Gallus gallus Pitrilysin metalloproteinase 1 (PITRM1)

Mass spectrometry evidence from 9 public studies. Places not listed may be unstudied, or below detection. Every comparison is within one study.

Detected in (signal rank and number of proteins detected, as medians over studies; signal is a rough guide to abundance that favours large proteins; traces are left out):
- midbrain | #390 of 5800 (1 study)
- DT40 cells | #570 of 5100 (2 studies, 550 to 600)
- embryonic fibroblasts | #660 of 2300 (1 study)
- bursa of Fabricius (Gallus gallus with Reticuloendotheliosis virus) | #1600 of 5600 (1 study)
- chondrogenic micromass culture | #1700 of 5900 (1 study)
- liver | #1800 of 5300 (1 study)
- brain | #2900 of 6300 (1 study)

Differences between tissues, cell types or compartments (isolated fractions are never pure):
- Gallus gallus embryo cells | migrasomes (trypsin) vs cell body | 1.7x higher (n=2)